== Proteins in small extracellular vesicles released by human PC-3 prostate cancer cells given control siRNA (1 to 333 of 1000) ==

PC-3 is a human prostate cancer cell line. Here the cells were transfected with a non-targeting siRNA, then kept in serum-free medium overnight. Small extracellular vesicles were collected from that medium by sequential centrifugation, ending with a washed 100,000 x g pellet. These vesicles are the control for a knockdown of SNAP29, a SNARE protein involved in membrane fusion. In this study SNAP29 depletion reduced exosome release. However, it did not change the number of fusion events of multivesicular bodies with the plasma membrane, so the usual picture of SNAP29 directly driving that fusion was not supported.

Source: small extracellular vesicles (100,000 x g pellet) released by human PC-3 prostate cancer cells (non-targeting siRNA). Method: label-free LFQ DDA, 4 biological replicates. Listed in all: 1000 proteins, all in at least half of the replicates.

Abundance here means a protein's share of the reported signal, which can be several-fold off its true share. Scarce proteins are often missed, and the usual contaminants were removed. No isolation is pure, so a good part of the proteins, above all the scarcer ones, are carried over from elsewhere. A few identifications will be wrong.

ACTG1 (Actin, cytoplasmic 2): 5.5%; ITGB1 (Integrin beta-1): 4%; ANXA2/ANXA2P2 (Annexin A2): 3.4%; ITGA3 (Integrin alpha-3): 2.5%; ATP1A1 (Sodium/potassium-transporting ATPase subunit alpha-1): 2.3%; AHCYL1 (S-adenosylhomocysteine hydrolase-like protein 1): 2%; FN1 (Fibronectin): 1.3%; HSPA8 (Heat shock cognate 71 kDa protein): 1.2%; MSN (Moesin): 1.1%; EEF1A1/EEF1A1P5 (Elongation factor 1-alpha 1): 1.1%; ANPEP (Aminopeptidase N): 1.1%; GNAI2 (Guanine nucleotide-binding protein G(i) subunit alpha-2): 1.1%; EPHA2 (Ephrin type-A receptor 2): 1.1%; HSP90AB1 (Heat shock protein HSP 90-beta): 1.1%; ITGB4 (Integrin beta-4): 1%; EDIL3 (EGF-like repeat and discoidin I-like domain-containing protein 3): 0.95%.
PKM (Pyruvate kinase PKM): 0.95%; PDCD6IP (Programmed cell death 6-interacting protein): 0.9%; FLNA (Filamin-A): 0.84%; CTNND1 (Catenin delta-1): 0.84%; ALDOA (Fructose-bisphosphate aldolase A): 0.81%; RPS27A (Ubiquitin-ribosomal protein eS31 fusion protein): 0.8%; VCL (Vinculin): 0.8%; ENO1 (Alpha-enolase): 0.78%; YWHAZ (14-3-3 protein zeta/delta): 0.77%; ITGA6 (Integrin alpha-6): 0.76%; GAPDH (Glyceraldehyde-3-phosphate dehydrogenase): 0.74%; PPIA (Peptidyl-prolyl cis-trans isomerase A): 0.74%; FLNB (Filamin-B): 0.69%; CFL1 (Cofilin-1): 0.64%; ITGA2 (Integrin alpha-2): 0.63%; BSG (Basigin): 0.62%.
HLA-A (HLA class I histocompatibility antigen, A alpha chain): 0.62%; SLC1A5 (Neutral amino acid transporter B(0)): 0.61%; LDHA (L-lactate dehydrogenase A chain): 0.59%; EHD1 (EH domain-containing protein 1): 0.58%; GNB1 (Guanine nucleotide-binding protein G(I)/G(S)/G(T) subunit beta-1): 0.55%; ANXA11 (Annexin A11): 0.55%; ACTN1 (Alpha-actinin-1): 0.55%; ATP2B1 (Plasma membrane calcium-transporting ATPase 1): 0.54%; PGK1 (Phosphoglycerate kinase 1): 0.54%; MYOF (Myoferlin): 0.52%; MYO1C (Unconventional myosin-Ic): 0.49%; CTNNB1 (Catenin beta-1): 0.48%; AHNAK (Neuroblast differentiation-associated protein AHNAK): 0.46%; ANXA6 (Annexin A6): 0.45%; TUBB4B/TUBB4A (Tubulin beta-4B chain): 0.45%; HSP90AA1 (Heat shock protein HSP 90-alpha): 0.44%.
CD9 (CD9 antigen): 0.42%; SLC12A2 (Solute carrier family 12 member 2): 0.42%; PLEC (Plectin): 0.41%; SLC3A2 (Amino acid transporter heavy chain SLC3A2): 0.41%; CD44 (CD44 antigen): 0.41%; TUBA1C (Tubulin alpha-1C chain): 0.4%; BASP1 (Brain acid soluble protein 1): 0.4%; GPRC5C (G-protein coupled receptor family C group 5 member C): 0.38%; MYO1B (Unconventional myosin-Ib): 0.38%; PRDX1 (Peroxiredoxin-1): 0.38%; SLC16A1 (Monocarboxylate transporter 1): 0.38%; MYH9 (Myosin-9): 0.37%; SLC38A2 (Sodium-coupled neutral amino acid symporter 2): 0.36%; YES1 (Tyrosine-protein kinase Yes): 0.36%; EHD4 (EH domain-containing protein 4): 0.36%; ANXA7 (Annexin A7): 0.35%.
DIP2B (Disco-interacting protein 2 homolog B): 0.35%; ANXA5 (Annexin A5): 0.34%; EGFR (Epidermal growth factor receptor): 0.34%; CD59 (CD59 glycoprotein): 0.34%; ACTA1/ACTC1/ACTG2/… (Actin, alpha skeletal muscle): 0.33%; EEF2 (Elongation factor 2): 0.33%; LSR (Lipolysis-stimulated lipoprotein receptor): 0.32%; CDCP1 (CUB domain-containing protein 1): 0.31%; RAC1/RAC3 (Ras-related C3 botulinum toxin substrate 1): 0.3%; ATP1B1 (Sodium/potassium-transporting ATPase subunit beta-1): 0.3%; GNB2 (Guanine nucleotide-binding protein G(I)/G(S)/G(T) subunit beta-2): 0.3%; CD151 (CD151 antigen): 0.3%; JUP (Junction plakoglobin): 0.3%; RAB1B (Ras-related protein Rab-1B): 0.29%; CNP (2',3'-cyclic-nucleotide 3'-phosphodiesterase): 0.28%; IGSF8 (Immunoglobulin superfamily member 8): 0.27%.
TPI1 (Triosephosphate isomerase): 0.27%; YWHAB (14-3-3 protein beta/alpha): 0.27%; CDC42 (Cell division control protein 42 homolog): 0.26%; GNAS (Guanine nucleotide-binding protein G(s) subunit alpha isoforms short): 0.26%; IQGAP1 (Ras GTPase-activating-like protein IQGAP1): 0.25%; HSPA1B/HSPA1A (Heat shock 70 kDa protein 1B): 0.25%; CLTC (Clathrin heavy chain 1): 0.25%; SDCBP (Syntenin-1): 0.25%; CLIC1 (Chloride intracellular channel protein 1): 0.25%; ACTN4 (Alpha-actinin-4): 0.24%; ARF1/ARF3 (ADP-ribosylation factor 1): 0.23%; ADAM10 (Disintegrin and metalloproteinase domain-containing protein 10): 0.23%; YWHAE (14-3-3 protein epsilon): 0.22%; CD81 (CD81 antigen): 0.22%; TUBB (Tubulin beta chain): 0.22%; CYFIP1 (Cytoplasmic FMR1-interacting protein 1): 0.21%.
RHOA (Transforming protein RhoA): 0.21%; RAP1B/RAP1BL (Ras-related protein Rap-1b): 0.21%; FASN (Fatty acid synthase): 0.21%; MAP4K4 (Mitogen-activated protein kinase kinase kinase kinase 4): 0.2%; GNA13 (Guanine nucleotide-binding protein subunit alpha-13): 0.2%; SFN (14-3-3 protein sigma): 0.2%; SCRIB (Protein scribble homolog): 0.2%; MFGE8 (Lactadherin): 0.2%; MARCKS (Myristoylated alanine-rich C-kinase substrate): 0.19%; TAGLN2 (Transgelin-2): 0.19%; HSPG2 (Basement membrane-specific heparan sulfate proteoglycan core protein): 0.19%; PRDX6 (Peroxiredoxin-6): 0.19%; S100A6 (Protein S100-A6): 0.19%; SNAP23 (Synaptosomal-associated protein 23): 0.19%; TFRC (Transferrin receptor protein 1): 0.18%; RRAS (Ras-related protein R-Ras): 0.18%.
NRP1 (Neuropilin-1): 0.18%; CPNE3 (Copine-3): 0.17%; ZDHHC5 (Palmitoyltransferase ZDHHC5): 0.17%; WDR1 (WD repeat-containing protein 1): 0.17%; CAV1 (Caveolin-1): 0.17%; ANXA3 (Annexin A3): 0.16%; LAMP1 (Lysosome-associated membrane glycoprotein 1): 0.16%; SLC16A3 (Monocarboxylate transporter 4): 0.16%; ITGAV (Integrin alpha-V): 0.16%; NME2/NME2P1 (Nucleoside diphosphate kinase B): 0.16%; NPEPPS (Puromycin-sensitive aminopeptidase): 0.16%; ADGRE5 (Adhesion G protein-coupled receptor E5): 0.16%; CD47 (Leukocyte surface antigen CD47): 0.15%; ITGA1 (Integrin alpha-1): 0.15%; PODXL (Podocalyxin): 0.15%; RAP2B (Ras-related protein Rap-2b): 0.15%.
UBA1 (Ubiquitin-like modifier-activating enzyme 1): 0.15%; MTHFD1 (C-1-tetrahydrofolate synthase, cytoplasmic): 0.15%; SLC29A1 (Equilibrative nucleoside transporter 1): 0.15%; RAB7A (Ras-related protein Rab-7a): 0.15%; GNG12 (Guanine nucleotide-binding protein G(I)/G(S)/G(O) subunit gamma-12): 0.14%; LDHB (L-lactate dehydrogenase B chain): 0.14%; NT5E (5'-nucleotidase): 0.14%; SLC44A2 (Choline transporter-like protein 2): 0.14%; PLXNB2 (Plexin-B2): 0.14%; AHCY (Adenosylhomocysteinase): 0.14%; GDI2 (Rab GDP dissociation inhibitor beta): 0.14%; RAB6A/RAB6B (Ras-related protein Rab-6A): 0.14%; CALM2 (Calmodulin): 0.14%; LGALS1 (Galectin-1): 0.13%; KPNB1 (Importin subunit beta-1): 0.13%; PFN1 (Profilin-1): 0.13%.
SLC7A5 (Large neutral amino acids transporter small subunit 1): 0.13%; MARCKSL1 (MARCKS-related protein): 0.13%; YWHAG (14-3-3 protein gamma): 0.13%; FLNC (Filamin-C): 0.13%; AKAP12 (A-kinase anchor protein 12): 0.13%; RAN (GTP-binding nuclear protein Ran): 0.13%; PTGFRN (Prostaglandin F2 receptor negative regulator): 0.13%; EPHB4 (Ephrin type-B receptor 4): 0.13%; TLN1 (Talin-1): 0.13%; G6PD (Glucose-6-phosphate 1-dehydrogenase): 0.13%; NHERF1 (Na(+)/H(+) exchange regulatory cofactor NHE-RF1): 0.12%; TKT (Transketolase): 0.12%; EZR (Ezrin): 0.12%; FSCN1 (Fascin): 0.12%; YWHAQ (14-3-3 protein theta): 0.12%; EPB41L2 (Band 4.1-like protein 2): 0.12%.
FTH1 (Ferritin heavy chain): 0.12%; NCKAP1 (Nck-associated protein 1): 0.12%; NDRG1 (Protein NDRG1): 0.12%; UTRN (Utrophin): 0.11%; ZYX (Zyxin): 0.11%; ACSL4 (Long-chain-fatty-acid--CoA ligase 4): 0.11%; FLOT1 (Flotillin-1): 0.11%; TXNRD1 (Thioredoxin reductase 1, cytoplasmic): 0.11%; ANXA1 (Annexin A1): 0.11%; PRDX2 (Peroxiredoxin-2): 0.11%; PLS3 (Plastin-3): 0.1%; STXBP3 (Syntaxin-binding protein 3): 0.1%; SLC2A1 (Solute carrier family 2, facilitated glucose transporter member 1): 0.1%; RAB35 (Ras-related protein Rab-35): 0.1%; HSPH1 (Heat shock protein 105 kDa): 0.1%; H4C1 (Histone H4): 0.1%.
NHERF2 (Na(+)/H(+) exchange regulatory cofactor NHE-RF2): 0.1%; S100A10 (Protein S100-A10): 0.1%; SRC (Proto-oncogene tyrosine-protein kinase Src): 0.1%; ADAM9 (Disintegrin and metalloproteinase domain-containing protein 9): 0.099%; EIF4A1 (Eukaryotic initiation factor 4A-I): 0.099%; SRI (Sorcin): 0.098%; ALPP/ALPG (Alkaline phosphatase, placental type): 0.097%; TSG101 (Tumor susceptibility gene 101 protein): 0.096%; DLG1 (Disks large homolog 1): 0.096%; FERMT2 (Fermitin family homolog 2): 0.096%; STIP1 (Stress-induced-phosphoprotein 1): 0.094%; CD63 (CD63 antigen): 0.093%; EEF1G (Elongation factor 1-gamma): 0.092%; SLC44A1 (Choline transporter-like protein 1): 0.092%; EPCAM (Epithelial cell adhesion molecule): 0.092%; ARF6 (ADP-ribosylation factor 6): 0.091%.
FABP5 (Fatty acid-binding protein 5): 0.091%; PGAM1 (Phosphoglycerate mutase 1): 0.091%; AASDHPPT (L-aminoadipate-semialdehyde dehydrogenase-phosphopantetheinyl transferase): 0.091%; RDX (Radixin): 0.091%; RAB11B/RAB11A (Ras-related protein Rab-11B): 0.09%; DPP4 (Dipeptidyl peptidase 4): 0.09%; PAICS (Bifunctional phosphoribosylaminoimidazole carboxylase/phosphoribosylaminoimidazole succinocarboxamide synthetase): 0.09%; RAB10 (Ras-related protein Rab-10): 0.089%; H2AC14/H2AC12/H2AJ/… (Histone H2A type 1-J): 0.088%; RAB8A (Ras-related protein Rab-8A): 0.088%; DYNC1H1 (Cytoplasmic dynein 1 heavy chain 1): 0.087%; H2BC13/H2BC14/H2BC15/… (Histone H2B type 1-L): 0.086%; MYL6 (Myosin light polypeptide 6): 0.086%; PEBP1 (Phosphatidylethanolamine-binding protein 1): 0.086%; GNA11 (Guanine nucleotide-binding protein subunit alpha-11): 0.085%; PPA1 (Inorganic pyrophosphatase): 0.084%.
GPI (Glucose-6-phosphate isomerase): 0.084%; CLDN3 (Claudin-3): 0.083%; ITGA5 (Integrin alpha-5): 0.082%; CSE1L (Exportin-2): 0.082%; RALB (Ras-related protein Ral-B): 0.081%; DNAJC5 (DnaJ homolog subfamily C member 5): 0.079%; PLCB4 (1-phosphatidylinositol 4,5-bisphosphate phosphodiesterase beta-4): 0.079%; RALA (Ras-related protein Ral-A): 0.079%; TSPAN6 (Tetraspanin-6): 0.078%; F11R (Junctional adhesion molecule A): 0.078%; RHOG (Rho-related GTP-binding protein RhoG): 0.078%; SEC24C (Protein transport protein Sec24C): 0.076%; GNAI1 (Guanine nucleotide-binding protein G(i) subunit alpha-1): 0.075%; PGD (6-phosphogluconate dehydrogenase, decarboxylating): 0.075%; SND1 (Staphylococcal nuclease domain-containing protein 1): 0.075%; SQSTM1 (Sequestosome-1): 0.074%.
ABCC1 (Multidrug resistance-associated protein 1): 0.074%; NCSTN (Nicastrin): 0.074%; RP2 (Protein XRP2): 0.074%; GIPC1 (PDZ domain-containing protein GIPC1): 0.072%; CD109 (CD109 antigen): 0.071%; EIF5A/EIF5AL1 (Eukaryotic translation initiation factor 5A-1): 0.071%; RPS8 (Small ribosomal subunit protein eS8): 0.07%; PLSCR3 (Phospholipid scramblase 3): 0.069%; DSP (Desmoplakin): 0.068%; HNRNPA1 (Heterogeneous nuclear ribonucleoprotein A1): 0.068%; CLIC4 (Chloride intracellular channel protein 4): 0.068%; CCT8 (T-complex protein 1 subunit theta): 0.068%; MPZL1 (Myelin protein zero-like protein 1): 0.067%; TGM2 (Protein-glutamine gamma-glutamyltransferase 2): 0.067%; PYGB (Glycogen phosphorylase, brain form): 0.067%; AP2A1 (AP-2 complex subunit alpha-1): 0.066%.
SOD1 (Superoxide dismutase [Cu-Zn]): 0.066%; AP2B1 (AP-2 complex subunit beta): 0.066%; CAP1 (Adenylyl cyclase-associated protein 1): 0.066%; STX4 (Syntaxin-4): 0.066%; PKP2 (Plakophilin-2): 0.066%; PKP3 (Plakophilin-3): 0.066%; ACLY (ATP-citrate synthase): 0.066%; DSG2 (Desmoglein-2): 0.065%; NHSL3 (NHS-like protein 3): 0.065%; PTK7 (Inactive tyrosine-protein kinase 7): 0.065%; RAB13 (Ras-related protein Rab-13): 0.064%; GNAI3 (Guanine nucleotide-binding protein G(i) subunit alpha-3): 0.064%; NPTN (Neuroplastin): 0.064%; CD55 (Complement decay-accelerating factor): 0.064%; PTPRK (Receptor-type tyrosine-protein phosphatase kappa): 0.063%; ALDH1A3 (Retinaldehyde dehydrogenase 3): 0.063%.
ANXA4 (Annexin A4): 0.062%; ARHGDIA (Rho GDP-dissociation inhibitor 1): 0.062%; CCT2 (T-complex protein 1 subunit beta): 0.062%; MDH1 (Malate dehydrogenase, cytoplasmic): 0.061%; ATIC (Bifunctional purine biosynthesis protein ATIC): 0.06%; GSTP1 (Glutathione S-transferase P): 0.06%; CDK1 (Cyclin-dependent kinase 1): 0.06%; FKBP1A (Peptidyl-prolyl cis-trans isomerase FKBP1A): 0.06%; ATP2B4 (Plasma membrane calcium-transporting ATPase 4): 0.06%; TACSTD2 (Tumor-associated calcium signal transducer 2): 0.059%; CCT6A (T-complex protein 1 subunit zeta): 0.059%; PABPC1/PABPC3 (Polyadenylate-binding protein 1): 0.059%; CPNE1 (Copine-1): 0.059%; VCP (Transitional endoplasmic reticulum ATPase): 0.059%; CYRIB (CYFIP-related Rac1 interactor B): 0.058%; MCAM (Cell surface glycoprotein MUC18): 0.058%.
ICAM1 (Intercellular adhesion molecule 1): 0.058%; PXDN (Peroxidasin homolog): 0.057%; YWHAH (14-3-3 protein eta): 0.057%; S100A14 (Protein S100-A14): 0.056%; CCT5 (T-complex protein 1 subunit epsilon): 0.056%; COTL1 (Coactosin-like protein): 0.055%; CDH2 (Cadherin-2): 0.055%; SLC4A7 (Anion exchange protein): 0.054%; CCT3 (T-complex protein 1 subunit gamma): 0.054%; SEPTIN9 (Septin-9): 0.053%; STK26 (Serine/threonine-protein kinase 26): 0.053%; HRAS (GTPase HRas): 0.053%; HSPB1 (Heat shock protein beta-1): 0.052%; NSF (Vesicle-fusing ATPase): 0.052%; ATP1B3 (Sodium/potassium-transporting ATPase subunit beta-3): 0.051%; ANLN (Anillin): 0.05%.
PCBP1 (Poly(rC)-binding protein 1): 0.05%; CCT4 (T-complex protein 1 subunit delta): 0.05%; RRAS2 (Ras-related protein R-Ras2): 0.05%; PDLIM1 (PDZ and LIM domain protein 1): 0.05%; EEF1A2 (Elongation factor 1-alpha 2): 0.049%; TES (Testin): 0.048%; ROR1 (Inactive tyrosine-protein kinase transmembrane receptor ROR1): 0.048%; KIF23 (Kinesin-like protein KIF23): 0.048%; NEDD4L (E3 ubiquitin-protein ligase NEDD4-like): 0.048%; IMPDH2 (Inosine-5'-monophosphate dehydrogenase 2): 0.048%; LGALS3BP (Galectin-3-binding protein): 0.048%; GPRC5A (Retinoic acid-induced protein 3): 0.047%; SLC4A2 (Anion exchange protein 2): 0.047%; FARP1 (FERM, ARHGEF and pleckstrin domain-containing protein 1): 0.047%; S100A16 (Protein S100-A16): 0.047%; STOM (Stomatin): 0.046%.
PSMD2 (26S proteasome non-ATPase regulatory subunit 2): 0.046%; AIDA (Axin interactor, dorsalization-associated protein): 0.046%; RAB1A (Ras-related protein Rab-1A): 0.046%; VANGL1 (Vang-like protein 1): 0.046%; TUBA4A (Tubulin alpha-4A chain): 0.046%; SEPTIN7 (Septin-7): 0.046%; PPP2R1A (Serine/threonine-protein phosphatase 2A 65 kDa regulatory subunit A alpha isoform): 0.046%; PLCD3 (1-phosphatidylinositol 4,5-bisphosphate phosphodiesterase delta-3): 0.046%; CDC37 (Hsp90 co-chaperone Cdc37): 0.045%; FLOT2 (Flotillin-2): 0.045%; MYO1D (Unconventional myosin-Id): 0.045%; SLC1A4 (Neutral amino acid transporter A): 0.045%; LPAR1 (Lysophosphatidic acid receptor 1): 0.044%; EEF1D (Elongation factor 1-delta): 0.044%; ZC3HAV1 (Zinc finger CCCH-type antiviral protein 1): 0.044%; RPL4 (Large ribosomal subunit protein uL4): 0.044%.
NIBAN2 (Protein Niban 2): 0.044%; GOLGA7 (Golgin subfamily A member 7): 0.043%; TCP1 (T-complex protein 1 subunit alpha): 0.043%; RAB5B (Ras-related protein Rab-5B): 0.043%; LASP1 (LIM and SH3 domain protein 1): 0.043%; TSPAN3 (Tetraspanin-3): 0.042%; CAPN2 (Calpain-2 catalytic subunit): 0.042%; ARPC1B (Actin-related protein 2/3 complex subunit 1B): 0.042%; NUMB (Protein numb homolog): 0.042%; HAS3 (Hyaluronan synthase 3): 0.042%; CASK (Peripheral plasma membrane protein CASK): 0.041%; RHBDF2 (Inactive rhomboid protein 2): 0.041%; DSTN (Destrin): 0.041%.

The most abundant proteins include actin, annexin A2 and several integrin subunits (beta-1, alpha-3, alpha-6, alpha-2, beta-4), together with the tetraspanin CD9, Alix (PDCD6IP), EHD1 and basigin, a pattern typical of small extracellular vesicles. A 100,000 x g pellet is not a pure vesicle preparation. It can also hold co-sedimenting extracellular matrix such as fibronectin, plus cytosolic proteins like glycolytic enzymes, which rank high here. Values are each protein's share of the total protein signal in the sample, not absolute amounts.